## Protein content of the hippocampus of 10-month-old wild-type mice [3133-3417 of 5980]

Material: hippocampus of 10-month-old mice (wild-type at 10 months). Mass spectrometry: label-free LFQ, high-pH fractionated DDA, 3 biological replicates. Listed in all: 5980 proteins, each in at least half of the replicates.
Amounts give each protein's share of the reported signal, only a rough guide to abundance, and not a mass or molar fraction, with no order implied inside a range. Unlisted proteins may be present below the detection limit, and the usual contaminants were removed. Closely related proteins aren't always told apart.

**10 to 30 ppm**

| Gene name | Protein id | Description |
| --- | --- | --- |
| 2310061I04Rik | Q497V8 | 2310061I04Rik protein |
| 2810459M11Rik | Q9CYS6 | Uncharacterized protein C2orf72 homolog |
| Aaas | P58742 | Aladin |
| Aarsd1 | Q3THG9 | Alanyl-tRNA editing protein Aarsd1 |
| Abhd11 | Q8K4F5 | sn-1-specific diacylglycerol lipase ABHD11 |
| Abhd14b | E9QN99 | Putative protein-lysine deacylase ABHD14B |
| Abhd17b | Q7M759 | Alpha/beta hydrolase domain-containing protein 17B |
| Acp6 | Q8BP40 | Lysophosphatidic acid phosphatase type 6 |
| Actl6b | Q99MR0 | Actin-like protein 6B |
| Adcy1 | O88444 | Adenylate cyclase type 1 |
| Adcyap1r1 | P70205 | Pituitary adenylate cyclase-activating polypeptide type I receptor |
| Aftph | Q80WT5 | Aftiphilin |
| Agps | Q8C0I1 | Alkyldihydroxyacetonephosphate synthase, peroxisomal |
| Akap10 | O88845 | A-kinase anchor protein 10, mitochondrial |
| Akap6 | Q3UHR2 | A-kinase anchor protein 6 |
| Akr1e2 | Q9DCT1 | 1,5-anhydro-D-fructose reductase |
| Als2 | Q920R0 | Alsin |
| Ankrd28 | Q505D1 | Serine/threonine-protein phosphatase 6 regulatory ankyrin repeat subunit A |
| Ankrd29 | D3YTU5 | Ankyrin repeat domain 29 |
| Ankrd34a | B2RW11 | Ankyrin repeat domain 34A |
| Ap3b1 | Q9Z1T1 | AP-3 complex subunit beta-1 |
| Apba2 | P98084 | Amyloid-beta A4 precursor protein-binding family A member 2 |
| App | P12023 | Amyloid-beta precursor protein |
| Arglu1 | Q3UL36 | Arginine and glutamate-rich protein 1 |
| Arl1 | P61211 | ADP-ribosylation factor-like protein 1 |
| Arl6 | O88848 | ADP-ribosylation factor-like protein 6 |
| Arpp19 | P56212 | cAMP-regulated phosphoprotein 19 |
| Ate1 | Q9Z2A5 | Arginyl-tRNA--protein transferase 1 |
| Atg2b | Q80XK6 | Autophagy-related protein 2 homolog B |
| Babam2 | Q8K3W0 | BRISC and BRCA1-A complex member 2 |
| Bax | Q07813 | Apoptosis regulator BAX |
| Bcat2 | O35855 | Branched-chain-amino-acid aminotransferase, mitochondrial |
| Brox | Q8K2Q7 | BRO1 domain-containing protein BROX |
| Bzw2 | Q91VK1 | eIF5-mimic protein 1 |
| Cacna1c | Q01815 | Voltage-dependent L-type calcium channel subunit alpha-1C |
| Camk1 | Q91YS8 | Calcium/calmodulin-dependent protein kinase type 1 |
| Cbl | P22682 | E3 ubiquitin-protein ligase CBL |
| Cbx5 | Q61686 | Chromobox protein homolog 5 |
| Ccdc127 | Q3TC33 | Coiled-coil domain-containing protein 127 |
| Ccdc88a | Q5SNZ0 | Girdin |
| Cck | P09240 | Cholecystokinin |
| Ccz1 | Q8C1Y8 | Vacuolar fusion protein CCZ1 homolog |
| Cd34 | Q64314 | Hematopoietic progenitor cell antigen CD34 |
| Cdc42ep4 | Q9JM96 | Cdc42 effector protein 4 |
| Cdh11 | P55288 | Cadherin-11 |
| Cds1 | P98191 | Phosphatidate cytidylyltransferase 1 |
| Celsr2 | Q9R0M0 | Cadherin EGF LAG seven-pass G-type receptor 2 |
| Cers5 | Q9D6K9 | Ceramide synthase 5 |
| Cfap36 | Q8C6E0 | Cilia- and flagella-associated protein 36 |
| Chchd4 | Q8VEA4 | Mitochondrial intermembrane space import and assembly protein 40 |
| Chmp2a | Q9DB34 | Charged multivesicular body protein 2a |
| Chmp3 | Q9CQ10 | Charged multivesicular body protein 3 |
| Cirbp | P60824 | Cold-inducible RNA-binding protein |
| Clcn4 | Q61418 | H(+)/Cl(-) exchange transporter 4 |
| Clcn6 | O35454 | H(+)/Cl(-) exchange transporter 6 |
| Clns1a | Q61189 | Methylosome subunit pICln |
| Coa3 | Q9D2R6 | Cytochrome c oxidase assembly factor 3 homolog, mitochondrial |
| Commd3 | Q63829 | COMM domain-containing protein 3 |
| Copz1 | P61924 | Coatomer subunit zeta-1 |
| Coq8a | Q60936 | Atypical kinase COQ8A, mitochondrial |
| Cpox | P36552 | Oxygen-dependent coproporphyrinogen-III oxidase, mitochondrial |
| Crbn | Q8C7D2 | Protein cereblon |
| Crtac1 | Q8R555 | Cartilage acidic protein 1 |
| Cspg4 | Q8VHY0 | Chondroitin sulfate proteoglycan 4 |
| Cstf2 | Q8BIQ5 | Cleavage stimulation factor subunit 2 |
| Ctbp2 | P56546 | C-terminal-binding protein 2 |
| Ddhd2 | Q80Y98 | Triacylglycerol hydrolase DDHD2 |
| Ddx46 | Q569Z5 | Probable ATP-dependent RNA helicase DDX46 |
| Dek | Q7TNV0 | Protein DEK |
| Dguok | Q9QX60 | Deoxyguanosine kinase, mitochondrial |
| Dhcr7 | O88455 | 7-dehydrocholesterol reductase |
| Dnajb4 | Q9D832 | DnaJ homolog subfamily B member 4 |
| Dpp7 | Q9ET22 | Dipeptidyl peptidase 2 |
| Dpp8 | Q80YA7 | Dipeptidyl peptidase 8 |
| Dpy19l1 | A6X919 | Protein C-mannosyl-transferase DPY19L1 |
| Efnb3 | O35393 | Ephrin-B3 |
| Ehbp1 | Q69ZW3 | EH domain-binding protein 1 |
| Eif1 | P48024 | Eukaryotic translation initiation factor 1 |
| Emc7 | Q9EP72 | Endoplasmic reticulum membrane protein complex subunit 7 |
| Evi5l | H3BKQ3 | Ecotropic viral integration site 5 like |
| Faim2 | Q8K097 | Protein lifeguard 2 |
| Fam177a1 | Q8BR63 | Protein FAM177A1 |
| Fkbp15 | Q6P9Q6 | FK506-binding protein 15 |
| Fkbp1b | Q9Z2I2 | Peptidyl-prolyl cis-trans isomerase FKBP1B |
| Fmn1 | Q05860 | Formin-1 |
| Fmr1 | P35922 | Fragile X messenger ribonucleoprotein 1 |
| Fundc2 | Q9D6K8 | FUN14 domain-containing protein 2 |
| Fyttd1 | Q91Z49 | UAP56-interacting factor |
| Gabarapl1 | Q8R3R8 | Gamma-aminobutyric acid receptor-associated protein-like 1 |
| Gabra5 | Q8BHJ7 | Gamma-aminobutyric acid receptor subunit alpha-5 |
| Gadd45gip1 | Q9CR59 | Large ribosomal subunit protein mL64 |
| Gamt | O35969 | Guanidinoacetate N-methyltransferase |
| Gbf1 | Q6DFZ1 | Golgi-specific brefeldin A-resistance guanine nucleotide exchange factor 1 |
| Gfod1 | Q3UHD2 | Glucose-fructose oxidoreductase domain-containing protein 1 |
| Ggps1 | Q9WTN0 | Geranylgeranyl pyrophosphate synthase |
| Glyr1 | Q922P9 | Cytokine-like nuclear factor N-PAC |
| Golga4 | Q91VW5 | Golgin subfamily A member 4 |
| Golgb1 | E9QAH1 | Golgin B1 |
| Gpam | Q61586 | Glycerol-3-phosphate acyltransferase 1, mitochondrial |
| Gpcpd1 | Q8C0L9 | Glycerophosphocholine phosphodiesterase GPCPD1 |
| Grik2 | P39087 | Glutamate receptor ionotropic, kainate 2 |
| Grk6 | O70293 | G protein-coupled receptor kinase 6 |
| Grn | P28798 | Progranulin |
| Gyg1 | Q9R062 | Glycogenin-1 |
| Gys1 | Q9Z1E4 | Glycogen [starch] synthase, muscle |
| Hccs | P53702 | Holocytochrome c-type synthase |
| Hdac6 | Q9Z2V5 | Protein deacetylase HDAC6 |
| Herc4 | Q6PAV2 | Probable E3 ubiquitin-protein ligase HERC4 |
| Igsf21 | Q7TNR6 | Immunoglobulin superfamily member 21 |
| Ilvbl | Q8BU33 | 2-hydroxyacyl-CoA lyase 2 |
| Inpp5f | Q8CDA1 | Phosphatidylinositide phosphatase SAC2 |
| Iqcb1 | Q8BP00 | IQ calmodulin-binding motif-containing protein 1 |
| Irf2bpl | Q8K3X4 | Probable E3 ubiquitin-protein ligase IRF2BPL |
| Itgb8 | Q0VBD0 | Integrin beta-8 |
| Itih3 | Q61704 | Inter-alpha-trypsin inhibitor heavy chain H3 |
| Kyat3 | Q71RI9 | Kynurenine--oxoglutarate transaminase 3 |
| Lamtor3 | O88653 | Ragulator complex protein LAMTOR3 |
| Lemd3 | Q9WU40 | Inner nuclear membrane protein Man1 |
| Lgi2 | Q8K4Z0 | Leucine-rich repeat LGI family member 2 |
| Limch1 | Q3UH68 | LIM and calponin homology domains-containing protein 1 |
| Lims1 | Q99JW4 | LIM and senescent cell antigen-like-containing domain protein 1 |
| Lingo2 | Q3URE9 | Leucine-rich repeat and immunoglobulin-like domain-containing nogo receptor-interacting protein 2 |
| Lsm2 | O35900 | U6 snRNA-associated Sm-like protein LSm2 |
| Man2a1 | P27046 | Alpha-mannosidase 2 |
| Mcat | Q8R3F5 | Malonyl-CoA-acyl carrier protein transacylase, mitochondrial |
| Mgst1 | Q91VS7 | Microsomal glutathione S-transferase 1 |
| Mipep | A6H611 | Mitochondrial intermediate peptidase |
| Mms19 | Q9D071 | MMS19 nucleotide excision repair protein homolog |
| Mrpl28 | Q9D1B9 | Large ribosomal subunit protein bL28m |
| Mrpl9 | Q99N94 | Large ribosomal subunit protein bL9m |
| Mrps34 | Q9JIK9 | Small ribosomal subunit protein mS34 |
| Mrs2 | Q5NCE8 | Magnesium transporter MRS2 homolog, mitochondrial |
| Mtmr12 | Q80TA6 | Myotubularin-related protein 12 |
| Myg1 | Q9JK81 | MYG1 exonuclease |
| Myl1/Myl3 | P05977 | Myosin light chain 1/3, skeletal muscle isoform |
| Myo9a | Q8C170 | Unconventional myosin-IXa |
| Nacad | Q5SWP3 | NAC-alpha domain-containing protein 1 |
| Ncstn | P57716 | Nicastrin |
| Ndufaf4 | Q9D1H6 | NADH dehydrogenase [ubiquinone] 1 alpha subcomplex assembly factor 4 |
| Necab1 | Q8BG18 | N-terminal EF-hand calcium-binding protein 1 |
| Nell2 | Q61220 | Protein kinase C-binding protein NELL2 |
| Nfix | P70257 | Nuclear factor 1 X-type |
| Nherf2 | Q9JHL1 | Na(+)/H(+) exchange regulatory cofactor NHE-RF2 |
| Nlrx1 | Q3TL44 | NLR family member X1 |
| Nolc1 | E9Q5C9 | Nucleolar and coiled-body phosphoprotein 1 |
| Nrp1 | P97333 | Neuropilin-1 |
| Nt5c3a | Q9D020 | Cytosolic 5'-nucleotidase 3A |
| Nudcd1 | Q6PIP5 | NudC domain-containing protein 1 |
| Nup58 | Q8R332 | Nucleoporin p58/p45 |
| Opa3 | Q505D7 | Optic atrophy 3 protein homolog |
| Oxsr1 | Q6P9R2 | Serine/threonine-protein kinase OSR1 |
| Pam | P97467 | Peptidyl-glycine alpha-amidating monooxygenase |
| Pam16 | Q9CQV1 | Mitochondrial import inner membrane translocase subunit TIM16 |
| Pbdc1 | Q9D0B6 | Protein PBDC1 |
| Pcdhgc3 | Q91XX1 | Protocadherin gamma-C3 |
| Pcsk2 | P21661 | Neuroendocrine convertase 2 |
| Pds5b | Q4VA53 | Sister chromatid cohesion protein PDS5 homolog B |
| Pdzd8 | B9EJ80 | PDZ domain-containing protein 8 |
| Pex11b | Q9Z210 | Peroxisomal membrane protein 11B |
| Pex14 | Q9R0A0 | Peroxisomal membrane protein PEX14 |
| Pfdn6 | Q03958 | Prefoldin subunit 6 |
| Pgap1 | Q3UUQ7 | GPI inositol-deacylase |
| Phf8 | Q80TJ7 | Histone lysine demethylase PHF8 |
| Pip5k1a | P70182 | Phosphatidylinositol 4-phosphate 5-kinase type-1 alpha |
| Plbd2 | Q3TCN2 | Putative phospholipase B-like 2 |
| Plcb4 | Q91UZ1 | Phosphoinositide phospholipase C |
| Plch1 | Q4KWH5 | 1-phosphatidylinositol 4,5-bisphosphate phosphodiesterase eta-1 |
| Plekha6 | Q7TQG1 | Pleckstrin homology domain-containing family A member 6 |
| Plgrkt | Q9D3P8 | Plasminogen receptor (KT) |
| Pls1 | Q3V0K9 | Plastin-1 |
| Plxna2 | P70207 | Plexin-A2 |
| Plxnc1 | Q9QZC2 | Plexin-C1 |
| Plxnd1 | Q3UH93 | Plexin-D1 |
| Pnma8b | G3X9N3 | PNMA family member 8B |
| Ppp1r13b | Q62415 | Apoptosis-stimulating of p53 protein 1 |
| Prickle1 | Q3U5C7 | Prickle-like protein 1 |
| Prkaa2 | Q8BRK8 | 5'-AMP-activated protein kinase catalytic subunit alpha-2 |
| Prkra | Q9WTX2 | Interferon-inducible double-stranded RNA-dependent protein kinase activator A |
| Prpf6 | Q91YR7 | Pre-mRNA-processing factor 6 |
| Ptcd3 | Q14C51 | Small ribosomal subunit protein mS39 |
| Ptma | P26350 | Prothymosin alpha |
| Ptprn | Q60673 | Receptor-type tyrosine-protein phosphatase-like N |
| Purg | Q8R4E6 | Purine-rich element-binding protein gamma |
| Pusl1 | A2ADA5 | tRNA pseudouridine synthase-like 1 |
| Rab15 | Q8K386 | Ras-related protein Rab-15 |
| Rab24 | P35290 | Ras-related protein Rab-24 |
| Rab2b | P59279 | Ras-related protein Rab-2B |
| Rab3ip | Q68EF0 | Rab-3A-interacting protein |
| Rab9a | Q9R0M6 | Ras-related protein Rab-9A |
| Rab9b | Q8BHH2 | Ras-related protein Rab-9B |
| Rabgef1 | Q9JM13 | Rab5 GDP/GTP exchange factor |
| Rae1 | Q8C570 | mRNA export factor |
| Rbm8a | Q9CWZ3 | RNA-binding protein 8A |
| Rcc1 | Q8VE37 | Regulator of chromosome condensation |
| Rgs17 | Q9QZB0 | Regulator of G-protein signaling 17 |
| Rhot2 | Q8JZN7 | Mitochondrial Rho GTPase 2 |
| Ripor1 | Q68FE6 | Rho family-interacting cell polarization regulator 1 |
| Rlbp1 | Q9Z275 | Retinaldehyde-binding protein 1 |
| Rmnd1 | Q8CI78 | Required for meiotic nuclear division protein 1 homolog |
| Rpa2 | Q62193 | Replication protein A 32 kDa subunit |
| Rpl22l1 | Q9D7S7 | Ribosomal protein eL22-like 1 |
| Rps6ka3 | P18654 | Ribosomal protein S6 kinase alpha-3 |
| Rsu1 | Q01730 | Ras suppressor protein 1 |
| S100a16 | Q9D708 | Protein S100-A16 |
| Scn1a | A2APX8 | Sodium channel protein type 1 subunit alpha |
| Scn8a | Q9WTU3 | Sodium channel protein type 8 subunit alpha |
| Sephs1 | Q8BH69 | Selenide, water dikinase 1 |
| Setdb1 | O88974 | Histone-lysine N-methyltransferase SETDB1 |
| Sh2b1 | Q91ZM2 | SH2B adapter protein 1 |
| Sirt5 | Q8K2C6 | NAD-dependent protein deacylase sirtuin-5, mitochondrial |
| Slc24a4 | Q8CGQ8 | Sodium/potassium/calcium exchanger 4 |
| Slc25a31 | Q3V132 | ADP/ATP translocase 4 |
| Slc30a1 | Q60738 | Proton-coupled zinc antiporter SLC30A1 |
| Slc39a10 | Q6P5F6 | Zinc transporter ZIP10 |
| Slc39a12 | Q5FWH7 | Zinc transporter ZIP12 |
| Slc39a6 | Q8C145 | Zinc transporter ZIP6 |
| Slc39a7 | Q31125 | Zinc transporter SLC39A7 |
| Slc6a9 | P28571 | Sodium- and chloride-dependent glycine transporter 1 |
| Slc7a11 | Q9WTR6 | Cystine/glutamate transporter |
| Slit1 | Q80TR4 | Slit homolog 1 protein |
| Smarca2 | Q6DIC0 | SWI/SNF-related matrix-associated actin-dependent regulator of chromatin subfamily A member 2 |
| Smyd5 | Q3TYX3 | Protein-lysine N-trimethyltransferase SMYD5 |
| Snap29 | Q9ERB0 | Synaptosomal-associated protein 29 |
| Snx30 | Q8CE50 | Sorting nexin-30 |
| Spon1 | Q8VCC9 | Spondin-1 |
| Sqor | Q9R112 | Sulfide:quinone oxidoreductase, mitochondrial |
| Srsf10 | Q9R0U0 | Serine/arginine-rich splicing factor 10 |
| Srsf5 | O35326 | Serine/arginine-rich splicing factor 5 |
| Stambp | Q9CQ26 | STAM-binding protein |
| Stat3 | P42227 | Signal transducer and activator of transcription 3 |
| Stau1 | A2A5R8 | Double-stranded RNA-binding protein Staufen homolog 1 |
| Stk11 | Q9WTK7 | Serine/threonine-protein kinase STK11 |
| Stx16 | Q8BVI5 | Syntaxin-16 |
| Stx4 | P70452 | Syntaxin-4 |
| Stx8 | O88983 | Syntaxin-8 |
| Sumo1 | P63166 | Small ubiquitin-related modifier 1 |
| Svil | E3VVQ8 | Supervillin |
| Svop | Q8BFT9 | Synaptic vesicle 2-related protein |
| Syt17 | Q920M7 | Synaptotagmin-17 |
| Tamm41 | Q3TUH1 | Phosphatidate cytidylyltransferase, mitochondrial |
| Tars2 | Q3UQ84 | Threonine--tRNA ligase, mitochondrial |
| Tbc1d15 | Q9CXF4 | TBC1 domain family member 15 |
| Tbce | Q8CIV8 | Tubulin-specific chaperone E |
| Tbl2 | Q9R099 | Transducin beta-like protein 2 |
| Tf | Q921I1 | Serotransferrin |
| Thsd7a | Q69ZU6 | Thrombospondin type-1 domain-containing protein 7A |
| Timm10 | P62073 | Mitochondrial import inner membrane translocase subunit Tim10 |
| Timm10b | Q9WV96 | Mitochondrial import inner membrane translocase subunit Tim10 B |
| Tmcc2 | Q80W04 | Transmembrane and coiled-coil domains protein 2 |
| Tmem35a | Q9D328 | Novel acetylcholine receptor chaperone |
| Tmem38a | Q3TMP8 | Trimeric intracellular cation channel type A |
| Tmx1 | Q8VBT0 | Thioredoxin-related transmembrane protein 1 |
| Tns1 | E9Q0S6 | Tensin-1 |
| Tns3 | Q5SSZ5 | Tensin-3 |
| Tra2a | Q6PFR5 | Transformer-2 protein homolog alpha |
| Trappc12 | Q8K2L8 | Trafficking protein particle complex subunit 12 |
| Trappc2 | Q9CQP2 | Trafficking protein particle complex subunit 2 |
| Trappc6b | Q9D289 | Trafficking protein particle complex subunit 6B |
| Trpv2 | Q9WTR1 | Transient receptor potential cation channel subfamily V member 2 |
| Tsc1 | Q9EP53 | Hamartin |
| Ttc9 | Q3V038 | Tetratricopeptide repeat protein 9A |
| Ttc9b | Q9D6E4 | Tetratricopeptide repeat protein 9B |
| Ube2g1 | P62254 | Ubiquitin-conjugating enzyme E2 G1 |
| Ube2z | Q3UE37 | Ubiquitin-conjugating enzyme E2 Z |
| Ube4a | E9Q735 | Ubiquitin conjugation factor E4 A |
| Ubtf | Q9DBH1 | Nucleolar transcription factor 1 |
| Umps | P13439 | Uridine 5'-monophosphate synthase |
| Uqcc2 | Q9CQY6 | Ubiquinol-cytochrome c reductase complex assembly factor 2 |
| Usp10 | P52479 | Ubiquitin carboxyl-terminal hydrolase 10 |
| Usp19 | Q3UJD6 | Ubiquitin carboxyl-terminal hydrolase 19 |
| Usp31 | E9Q6Y8 | Ubiquitin carboxyl-terminal hydrolase |
| Usp38 | Q8BW70 | Ubiquitin carboxyl-terminal hydrolase 38 |
| Usp39 | Q3TIX9 | Ubiquitin carboxyl-terminal hydrolase 39 |
| Vma21 | Q78T54 | Vacuolar ATPase assembly integral membrane protein Vma21 |
| Vps36 | Q91XD6 | Vacuolar protein-sorting-associated protein 36 |
| Vps39 | Q8R5L3 | Vam6/Vps39-like protein |
| Washc4 | Q3UMB9 | WASH complex subunit 4 |
| Wdr26 | Q8C6G8 | WD repeat-containing protein 26 |
| Wnk1 | P83741 | Serine/threonine-protein kinase WNK1 |
| Ythdf3 | Q8BYK6 | YTH domain-containing family protein 3 |
| Zmpste24 | Q80W54 | CAAX prenyl protease 1 homolog |
| Znf326 | O88291 | DBIRD complex subunit ZNF326 |
| Zw10 | O54692 | Centromere/kinetochore protein zw10 homolog |

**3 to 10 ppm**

| Gene name | Protein id | Protein |
| --- | --- | --- |
| Mix23 | Q8R3Q6 | Protein MIX23 |
| Shc3 | Q61120 | SHC-transforming protein 3 |